**UDP-glycosyltransferase 76C5 (UGT76C5), Arabidopsis thaliana [Q9FI97]**

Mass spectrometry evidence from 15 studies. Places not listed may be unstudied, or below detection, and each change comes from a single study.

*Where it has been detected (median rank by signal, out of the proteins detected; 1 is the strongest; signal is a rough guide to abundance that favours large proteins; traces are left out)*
leaf epidermis (Arabidopsis thaliana with Fusarium graminearum): #1800 of 3600 (1 study)
leaf epidermis: #2000 of 3700 (1 study)
root: #2800 of 6600 (5 studies, 1800 to 2900)
shoot: #2700 of 6100 (2 studies, 2300 to 3200)
seedling: #2900 of 5400 (7 studies, 2100 to 4300)
whole plant: #4900 of 7600 (2 studies, 2900 to 6800)

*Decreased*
leaves of mature rosette of Arabidopsis thaliana | ciaf1-1 mutant vs wild type Col-0 | 1.4× (n=2)
Arabidopsis thaliana plants | nitrogen starvation vs control with nitrogen, in atg8 nine-gene mutant | 1.6× (n=4)